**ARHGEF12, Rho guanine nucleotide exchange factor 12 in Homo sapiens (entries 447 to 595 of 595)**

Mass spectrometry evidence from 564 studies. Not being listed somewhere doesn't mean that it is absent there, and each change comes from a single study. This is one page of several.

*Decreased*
* iPSC 201B7 vs parental dermal fibroblasts [human induced pluripotent stem cells 201B7 vs human dermal fibroblasts HDF1388 in culture]: quantified only in Fibroblasts (n=3)
* day 7 of differentiation vs day 0 iPSCs [human Ff-I01 iPSCs differentiated into hepatocyte-like cells in 2D culture]: 2× (n=3)
* lung tumor vs normal tumor-adjacent tissue [lung tissue of non-small cell lung cancer patients]: 1.6× (n=25)
* day 10 vs day 1 of differentiation, with IGF1 [primary human myotubes differentiated in culture from skeletal muscle myoblasts in serum-free medium]: 2× (n=4)
* doxycycline-induced CDS2 knockout vs DMSO vehicle [human OMM2.5 uveal melanoma cells expressing Cas9 with a doxycycline-inducible CDS2 sgRNA]: 1.3× (n=3)
* signet ring carcinoma cells vs non-cancerous epithelial cells [laser-microdissected cells from formalin-fixed prostate tissue of a patient with signet ring cell carcinoma]: 1.7× (n=3)
* 1 mM glyoxal (48 h) vs untreated [primary human umbilical vein endothelial cells (HUVEC)]: 1.5× (n=4)

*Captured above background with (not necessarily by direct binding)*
* RAF1 catalytic domain-TurboID vs GFP-TurboID, both in full medium [streptavidin pull-downs of biotinylated proteins from human cells with doxycycline-inducible TurboID fusions]: 2.4× (n=3)
* anti-IGF2BP3 pull-down vs control IgG, DMSO vehicle [anti-IGF2BP3 or control IgG immunoprecipitates from human HCT116 cells]: 21× (n=3)
* anti-IGF2BP3 pull-down with RNase wash vs control IgG, DMSO vehicle [anti-IGF2BP3 or control IgG immunoprecipitates from human HCT116 cells]: 31× (n=3)
* anti-CCT3 IP vs mock IgG IP, nuclear fraction [pull-downs from the nuclear fraction of DSP-crosslinked human HEK293-F cells]: quantified only in nucleus CCT3 (n=4)

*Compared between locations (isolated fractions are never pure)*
* nucleus vs cytosol, resting cells [Homo sapiens CD4+ T cells]: 3× lower (n=3)
* membrane/organelle fraction vs cytosol, resting cells [Homo sapiens CD4+ T cells]: 1.9× lower (n=3)
* nucleus vs cytoplasm in mock-infected cells [Homo sapiens cultured cells]: 18× higher (n=4)
* fibroblasts vs iPSCs [Homo sapiens]: 2.7× higher (n=3)
* foreskin fibroblasts vs H9 embryonic stem cells [Homo sapiens]: 2.8× higher (n=3)
* foreskin fibroblasts vs HS980 embryonic stem cells [Homo sapiens]: 2.6× higher (n=3)
* immortalized HCMEC/D3 cells vs primary HBMVEC [Homo sapiens]: 1.6× lower (n=3)
* microsomes vs cell lysate [human HEK293T cells expressing cleavable epitope-tagged REEP5]: 1.4× lower (n=3)
* hepatic stellate cells vs hepatocytes [Homo sapiens]: 4.6× lower (n=3)
* HT-29 cells vs iPSCs [Homo sapiens]: 3.1× higher (n=3)
* hSYN1::dTomato+ neurons vs SOX2::EGFP+ progenitors at day 40 [Homo sapiens]: 1.6× higher (n=3)
* RKO cells vs iPSCs [Homo sapiens]: 1.8× higher (n=3)

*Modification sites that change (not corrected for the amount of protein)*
* S1170 phosphorylation (Q9NZN5): 10% serum (10 min) vs untreated [human BT-474 cells]: 9.4× higher (n=4)
* S1176 phosphorylation (Q9NZN5): 10% serum (10 min) vs untreated [human cardiac myocytes (HCM) in culture]: 1.7× higher (n=4)
* S1176 phosphorylation (Q9NZN5): Salmonella infection (30 min) vs uninfected [human HCT116 cells]: 3× higher (n=3)
* S1176 phosphorylation (Q9NZN5): Salmonella infection (2 h) vs uninfected [human HCT116 cells]: 2× higher (n=3)
* S1288 phosphorylation (Q9NZN5): SARS-CoV-2 infection (24 h) vs mock [human A549-ACE2 cells]: 1.8× higher (n=3)
* S1288 phosphorylation (Q9NZN5): 30 min anti-IgM stimulation vs unstimulated, both with DMSO solvent [human BL-2 Burkitt lymphoma cells]: 1.5× higher (n=2)
* S1288 phosphorylation (Q9NZN5): CRP-XL (10 µg/ml, 5 min) vs resting [washed blood platelets from healthy adult volunteers]: 2× higher (n=5)
* S1288 phosphorylation (Q9NZN5): 10% serum (10 min) vs untreated [human cardiac myocytes (HCM) in culture]: 2.8× higher (n=4)
* S1288 phosphorylation (Q9NZN5): 10% serum (10 min) vs untreated [human DLD-1 cells]: 2.3× higher (n=4)
* S1288 phosphorylation (Q9NZN5): MRTX1257 (24 h) vs DMSO [human NCI-H358 lung cancer cells]: 1.9× lower (n=4)
* S1288 phosphorylation (Q9NZN5): 10% serum (10 min) vs untreated [human HaCaT cells]: 6.3× higher (n=4)
* S1288 phosphorylation (Q9NZN5): Salmonella infection (30 min) vs uninfected [human HCT116 cells]: 1.6× higher (n=3)
* S1288 phosphorylation (Q9NZN5): 10% serum (10 min) vs untreated [human HepG2 cells]: 3.5× higher (n=4)
* S1288 phosphorylation (Q9NZN5): monkeypox virus infection (12 h) vs mock [human foreskin fibroblast HFF-1 cells]: 1.8× higher (n=5)
* S1288 phosphorylation (Q9NZN5): monkeypox virus infection (24 h) vs mock [human foreskin fibroblast HFF-1 cells]: 2.1× higher (n=5)
* S1288 phosphorylation (Q9NZN5): 10% serum (10 min) vs untreated [human MIA PaCa-2 cells]: 2.4× higher (n=4)
* S1288 phosphorylation (Q9NZN5): copanlisib (24 h) vs vehicle control (24 h) [human pancreatic ductal adenocarcinoma cells]: 1.8× lower (n=3)
* S1288 phosphorylation (Q9NZN5): copanlisib plus subasumstat (24 h) vs vehicle control (24 h) [human pancreatic ductal adenocarcinoma cells]: 2× lower (n=3)
* S1288 phosphorylation (Q9NZN5): okadaic acid vs untreated [human retinal pigment epithelial cells]: 1.7× higher (n=3)
* S1288 phosphorylation (Q9NZN5): DYRK1B-SFB overexpression (doxycycline, 36 h) vs DYRK1B control line [human RPE1 epithelial cells]: 4× higher (n=2)
* S1288 phosphorylation (Q9NZN5): differentiated adipocytes (solvent) vs preadipocytes [differentiated human SGBS adipocytes at day 12 vs human SGBS preadipocytes]: 2.4× higher (n=4)
* S1288 phosphorylation (Q9NZN5): 4 days vs 0 min of differentiation [human pluripotent stem cells differentiating into cerebral organoids]: 1.5× higher (n=4)
* S1288 phosphorylation (Q9NZN5): 8 days vs 0 min of differentiation [human pluripotent stem cells differentiating into cerebral organoids]: 2.7× higher (n=4)
* S1327 phosphorylation (Q9NZN5): 30 min anti-IgM stimulation vs unstimulated, both with DMSO solvent [human BL-2 Burkitt lymphoma cells]: 1.4× higher (n=2)
* S1327 phosphorylation (Q9NZN5): 10% serum (10 min) vs untreated [human cardiac myocytes (HCM) in culture]: 1.8× higher (n=4)
* S1327 phosphorylation (Q9NZN5): 10% serum (10 min) vs untreated [human DLD-1 cells]: 2.2× higher (n=4)
* S1327 phosphorylation (Q9NZN5): 10% serum (10 min) vs untreated [human HepG2 cells]: 2.1× higher (n=4)
* S1327 phosphorylation (Q9NZN5): 10% serum (10 min) vs untreated [human ML-1 cells]: 1.9× higher (n=4)
* S1327 phosphorylation (Q9NZN5): DYRK1A(WT)-SFB overexpression vs parental [human RPE-1 retinal pigment epithelial cells]: 1.5× higher (n=4)
* S1389 phosphorylation (Q9NZN5): CT45 siRNA vs control siRNA, untreated [human 59M ovarian cancer cells]: 2× lower (n=4)
* S1389 phosphorylation (Q9NZN5): CT45 siRNA vs control siRNA, carboplatin [human 59M ovarian cancer cells]: 1.9× lower (n=4)
* S1389 phosphorylation (Q9NZN5): CRP-XL (10 µg/ml, 5 min) vs resting [washed blood platelets from healthy adult volunteers]: 1.5× lower (n=5)
* S1389 phosphorylation (Q9NZN5): vvDD-IL2 vaccinia virus infection vs mock [human PANC-1 pancreatic carcinoma cells]: 1.4× lower (n=4)
* S1389 phosphorylation (Q9NZN5): 8 days vs 0 min of differentiation [human pluripotent stem cells differentiating into cerebral organoids]: 1.6× higher (n=4)
* S1394 phosphorylation (Q9NZN5): DYRK1B-SFB overexpression (doxycycline, 36 h) vs DYRK1B control line [human RPE1 epithelial cells]: 1.4× lower (n=2)
* S1541 phosphorylation (Q9NZN5): 10% serum (10 min) vs untreated [human DLD-1 cells]: 40× higher (n=4)
* S178 phosphorylation (Q9NZN5): 10% serum (10 min) vs untreated [human cardiac myocytes (HCM) in culture]: 1.6× higher (n=4)
* S178 phosphorylation (Q9NZN5): 10% serum (10 min) vs untreated [human DLD-1 cells]: 2.1× higher (n=4)
* S178 phosphorylation (Q9NZN5): 10% serum (10 min) vs untreated [human HepG2 cells]: 1.8× higher (n=4)
* S190 phosphorylation (Q9NZN5): 30 min anti-IgM stimulation vs unstimulated, both with DMSO solvent [human BL-2 Burkitt lymphoma cells]: 1.8× higher (n=2)
* S190 phosphorylation (Q9NZN5): CRP-XL (10 µg/ml, 5 min) vs resting [washed blood platelets from healthy adult volunteers]: 1.3× higher (n=5)
* S190 phosphorylation (Q9NZN5): orthochromatic stage vs polychromatophilic stage [FACS-sorted erythroid cells from in vitro differentiation of human CD34+ hematopoietic stem and progenitor cells]: 2.6× higher (n=4)
* S190 phosphorylation (Q9NZN5): Salmonella infection (30 min) vs uninfected [human HCT116 cells]: 2.5× higher (n=3)
* S190 phosphorylation (Q9NZN5): Salmonella infection for 2 h vs 30 min [human HCT116 cells]: 2.1× lower (n=3)
* S190 phosphorylation (Q9NZN5): 10% serum (10 min) vs untreated [human ML-1 cells]: 59× higher (n=4)
* S190 phosphorylation (Q9NZN5): SCF (8 min) vs untreated [human skin-derived mast cells cultured from skin]: quantified only in SCF 8 min (n=3)
* S190 phosphorylation (Q9NZN5): SCF (30 min) vs untreated [human skin-derived mast cells cultured from skin]: quantified only in SCF 30 min (n=3)
* S190 phosphorylation (Q9NZN5): SCF (8 min) vs untreated [human skin-derived mast cells cultured from foreskin tissue]: quantified only in SCF 8 min (n=3)
* S190 phosphorylation (Q9NZN5): SCF (30 min) vs untreated [human skin-derived mast cells cultured from foreskin tissue]: quantified only in SCF 30 min (n=3)
* S190 phosphorylation (Q9NZN5): LB-100 (4 µM, 12 h) vs untreated [human SW-480 colorectal adenocarcinoma cells]: 3× higher (n=4)
* S2 phosphorylation (Q9NZN5): vvDD-IL2 vaccinia virus infection vs mock [human PANC-1 pancreatic carcinoma cells]: 1.4× higher (n=4)
* S22 phosphorylation (Q9NZN5): CRP-XL (10 µg/ml, 5 min) vs resting [washed blood platelets from healthy adult volunteers]: 1.7× lower (n=5)
* S22 phosphorylation (Q9NZN5): long-term oestrogen deprivation (LTED) vs estradiol-supplemented wild type [human MCF7 breast cancer cells]: 9.6× higher (n=3)
* S22 phosphorylation (Q9NZN5): cisplatin for 24 h vs untreated, V5-CT45 cells [human OVCAR5 ovarian cancer cells]: quantified only in CT45 untreated (n=4)
* S22 phosphorylation (Q9NZN5): 4 days vs 0 min of differentiation [human pluripotent stem cells differentiating into cerebral organoids]: 2.3× higher (n=4)
* S22 phosphorylation (Q9NZN5): 8 days vs 0 min of differentiation [human pluripotent stem cells differentiating into cerebral organoids]: 4.1× higher (n=4)
* S22 phosphorylation (Q9NZN5): LB-100 (4 µM, 12 h) vs untreated [human SW-480 colorectal adenocarcinoma cells]: 2.1× higher (n=4)
* S28 phosphorylation (Q9NZN5): 10% serum (10 min) vs untreated [human HaCaT cells]: 10× higher (n=4)
* S28 phosphorylation (Q9NZN5): LB-100 (4 µM, 12 h) vs untreated [human SW-480 colorectal adenocarcinoma cells]: 2.1× higher (n=4)
* S309 phosphorylation (Q9NZN5): 10% serum (10 min) vs untreated [human DLD-1 cells]: 4.4× lower (n=4)
* S309 phosphorylation (Q9NZN5): vvDD-IL2 vaccinia virus infection vs mock [human PANC-1 pancreatic carcinoma cells]: 1.8× lower (n=4)
* S309 phosphorylation (Q9NZN5): DYRK1B-SFB overexpression (doxycycline, 36 h) vs DYRK1B control line [human RPE1 epithelial cells]: 1.8× lower (n=2)
* S309 phosphorylation (Q9NZN5): 2 µM rosiglitazone vs solvent control [differentiated human SGBS adipocytes at day 12]: 1.6× lower (n=4)
* S309 phosphorylation (Q9NZN5): 8 days vs 0 min of differentiation [human pluripotent stem cells differentiating into cerebral organoids]: 1.9× higher (n=4)
* S309 phosphorylation (Q9NZN5): lipid-tethered Siglec-9 glycopolypeptide vs vehicle, both with LPS for 5 min [CMAS knockout THP-1 macrophages stimulated with LPS]: 1.4× higher (n=3)
* S337 phosphorylation (Q9NZN5): CRP-XL (10 µg/ml, 5 min) vs resting [washed blood platelets from healthy adult volunteers]: 4.1× higher (n=5)
* S337 phosphorylation (Q9NZN5): monkeypox virus infection (24 h) vs mock [human foreskin fibroblast HFF-1 cells]: 3.7× higher (n=5)
* S337 phosphorylation (Q9NZN5): 10% serum (10 min) vs untreated [human ML-1 cells]: 2.5× higher (n=4)
* S337 phosphorylation (Q9NZN5): cisplatin for 24 h vs untreated, V5-CT45 cells [human OVCAR5 ovarian cancer cells]: 2.3× higher (n=4)
* S337 phosphorylation (Q9NZN5): USP7 inhibitor (4 h) vs untreated [human retinal pigment epithelial cells]: 1.5× higher (n=2)
* S337 phosphorylation (Q9NZN5): okadaic acid vs untreated [human retinal pigment epithelial cells]: 1.4× higher (n=3)
* S341 phosphorylation (Q9NZN5): 10% serum (10 min) vs untreated [human DLD-1 cells]: 2.5× higher (n=4)
* S341 phosphorylation (Q9NZN5): 10% serum (10 min) vs untreated [human HaCaT cells]: 2× higher (n=4)
* S341 phosphorylation (Q9NZN5): monkeypox virus infection (24 h) vs mock [human foreskin fibroblast HFF-1 cells]: 3.4× higher (n=5)
* S341 phosphorylation (Q9NZN5): SCF (8 min) vs untreated [human skin-derived mast cells cultured from skin]: quantified only in SCF 8 min (n=3)
* S341 phosphorylation (Q9NZN5): SCF (30 min) vs untreated [human skin-derived mast cells cultured from skin]: quantified only in SCF 30 min (n=3)
* S341 phosphorylation (Q9NZN5): SCF (8 min) vs untreated [human skin-derived mast cells cultured from foreskin tissue]: quantified only in SCF 8 min (n=3)
* S341 phosphorylation (Q9NZN5): SCF (30 min) vs untreated [human skin-derived mast cells cultured from foreskin tissue]: quantified only in SCF 30 min (n=3)
* S341 phosphorylation (Q9NZN5): MRTX1257 (24 h) vs DMSO [human SW837 colorectal cancer cells]: 1.3× lower (n=4)
* S41 phosphorylation (Q9NZN5): 10% serum (10 min) vs untreated [human BT-474 cells]: 1.6× lower (n=4)
* S41 phosphorylation (Q9NZN5): 10% serum (10 min) vs untreated [human cardiac myocytes (HCM) in culture]: 1.6× higher (n=4)
* S41 phosphorylation (Q9NZN5): 10% serum (10 min) vs untreated [human ML-1 cells]: 1.9× higher (n=4)
* S41 phosphorylation (Q9NZN5): USP7 inhibitor (2 h) vs untreated [human retinal pigment epithelial cells]: 1.3× higher (n=3)
* S41 phosphorylation (Q9NZN5): USP7 inhibitor (4 h) vs untreated [human retinal pigment epithelial cells]: 1.5× higher (n=2)
* S41 phosphorylation (Q9NZN5): okadaic acid vs untreated [human retinal pigment epithelial cells]: 1.5× higher (n=3)
* S41 phosphorylation (Q9NZN5): DYRK1B-SFB overexpression (doxycycline, 36 h) vs DYRK1B control line [human RPE1 epithelial cells]: 1.6× higher (n=2)
* S41 phosphorylation (Q9NZN5): 2 µM rosiglitazone vs solvent control [differentiated human SGBS adipocytes at day 12]: 2.3× lower (n=4)
* S41 phosphorylation (Q9NZN5): differentiated adipocytes (solvent) vs preadipocytes [differentiated human SGBS adipocytes at day 12 vs human SGBS preadipocytes]: quantified only in solvent (n=4)
* S599 phosphorylation (Q9NZN5): 10% serum (10 min) vs untreated [human BT-474 cells]: 4.1× lower (n=4)
* S599 phosphorylation (Q9NZN5): 10% serum (10 min) vs untreated [human cardiac myocytes (HCM) in culture]: 1.6× higher (n=4)
* S608 phosphorylation (Q9NZN5): 10% serum (10 min) vs untreated [human DLD-1 cells]: 16× lower (n=4)
* S608 phosphorylation (Q9NZN5): 1 day vs 0 min of differentiation [human pluripotent stem cells differentiating into cerebral organoids]: 1.4× higher (n=4)
* S608 phosphorylation (Q9NZN5): 4 days vs 0 min of differentiation [human pluripotent stem cells differentiating into cerebral organoids]: 2.6× higher (n=4)
* S608 phosphorylation (Q9NZN5): 8 days vs 0 min of differentiation [human pluripotent stem cells differentiating into cerebral organoids]: 5.4× higher (n=4)
* S637 phosphorylation (Q9NZN5): orthochromatic stage vs polychromatophilic stage [FACS-sorted erythroid cells from in vitro differentiation of human CD34+ hematopoietic stem and progenitor cells]: 2.4× higher (n=4)
* S637 phosphorylation (Q9NZN5): cisplatin for 24 h vs untreated, V5 control cells [human OVCAR5 ovarian cancer cells]: 1.7× lower (n=4)
* S637 phosphorylation (Q9NZN5): USP7 inhibitor (4 h) vs untreated [human retinal pigment epithelial cells]: 1.4× higher (n=2)
* S637 phosphorylation (Q9NZN5): DYRK1B-SFB overexpression (doxycycline, 36 h) vs DYRK1B control line [human RPE1 epithelial cells]: 2.2× higher (n=2)
* S637 phosphorylation (Q9NZN5): DYRK1A(WT)-SFB overexpression vs parental [human RPE-1 retinal pigment epithelial cells]: 1.9× higher (n=4)
* S637 phosphorylation (Q9NZN5): kinase-dead DYRK1A(K188R)-SFB vs wild-type DYRK1A-SFB overexpression [human RPE-1 retinal pigment epithelial cells]: 1.9× lower (n=4)
* S637 phosphorylation (Q9NZN5): LB-100 (4 µM, 12 h) vs untreated [human SW-480 colorectal adenocarcinoma cells]: 1.7× higher (n=4)
* S637 phosphorylation (Q9NZN5): 100 nM trametinib (2 h) vs DMSO [human WM239a melanoma cells stably transfected with empty vector]: 41× lower (n=4)
* T1148 phosphorylation (Q9NZN5): 10% serum (10 min) vs untreated [human BT-474 cells]: 1.9× higher (n=4)
* T1293 phosphorylation (Q9NZN5): MK2206 Akt inhibitor vs DMSO, both with IGF1 [human HEK293 cells]: 1.9× lower (n=3)
* T333 phosphorylation (Q9NZN5): CRP-XL (10 µg/ml, 5 min) vs resting [washed blood platelets from healthy adult volunteers]: 2× higher (n=5)
* T703 phosphorylation (Q9NZN5): CRP-XL (10 µg/ml, 5 min) vs resting [washed blood platelets from healthy adult volunteers]: 3.3× higher (n=5)
* T703 phosphorylation (Q9NZN5): 10% serum (10 min) vs untreated [human BT-474 cells]: 3.7× higher (n=4)
* T703 phosphorylation (Q9NZN5): 10% serum (10 min) vs untreated [human cardiac myocytes (HCM) in culture]: 3.2× higher (n=4)
* T703 phosphorylation (Q9NZN5): VEGFA (15 min) vs untreated [human coronary artery endothelial cells in culture]: quantified only in VEGFA 15 min (n=4)
* T703 phosphorylation (Q9NZN5): bFGF (50 ng/ml, 5 min) vs PBS, both with DMSO pretreatment [human D425 medulloblastoma cells]: 4.4× higher (n=3)
* T703 phosphorylation (Q9NZN5): bFGF (50 ng/ml, 5 min) vs PBS, both with Prostetin pretreatment [human D425 medulloblastoma cells]: 4.7× higher (n=3)
* T703 phosphorylation (Q9NZN5): 10% serum (10 min) vs untreated [human DLD-1 cells]: 45× higher (n=4)
* T703 phosphorylation (Q9NZN5): 10% serum (10 min) vs untreated [human HaCaT cells]: 150× higher (n=4)
* T703 phosphorylation (Q9NZN5): 10% serum (10 min) vs untreated [human HepG2 cells]: 8.7× higher (n=4)
* T703 phosphorylation (Q9NZN5): 10% serum (10 min) vs untreated [human MIA PaCa-2 cells]: 2.2× higher (n=4)
* T703 phosphorylation (Q9NZN5): 10% serum (10 min) vs untreated [human ML-1 cells]: 6.9× higher (n=4)
* T703 phosphorylation (Q9NZN5): trametinib (1 µM, 2 h) vs DMSO [human WM239a melanoma cells stably expressing BRAF V600E]: 33× lower (n=4)
* T736 phosphorylation (Q9NZN5): 14H SGK inhibitor vs DMSO, both with IGF1 [human HEK293 cells]: 1.6× lower (n=3)
* T736 phosphorylation (Q9NZN5): vvDD-IL2 vaccinia virus infection vs mock [human PANC-1 pancreatic carcinoma cells]: 1.3× lower (n=4)
* T736 phosphorylation (Q9NZN5): USP7 inhibitor (2 h) vs untreated [human retinal pigment epithelial cells]: 1.5× lower (n=3)
* T736 phosphorylation (Q9NZN5): differentiated adipocytes (solvent) vs preadipocytes [differentiated human SGBS adipocytes at day 12 vs human SGBS preadipocytes]: 15× lower (n=4)
* T736 phosphorylation (Q9NZN5): SCF (8 min) vs untreated [human skin-derived mast cells cultured from skin]: 2.4× lower (n=3)
* T736 phosphorylation (Q9NZN5): SCF (30 min) vs untreated [human skin-derived mast cells cultured from skin]: 2.5× lower (n=3)
* T736 phosphorylation (Q9NZN5): SCF (8 min) vs untreated [human skin-derived mast cells cultured from foreskin tissue]: 2.4× lower (n=3)
* T736 phosphorylation (Q9NZN5): SCF (30 min) vs untreated [human skin-derived mast cells cultured from foreskin tissue]: 2.5× lower (n=3)
* Y1284 phosphorylation (Q9NZN5): CRP-XL (10 µg/ml, 5 min) vs resting [washed blood platelets from healthy adult volunteers]: 2.8× higher (n=5)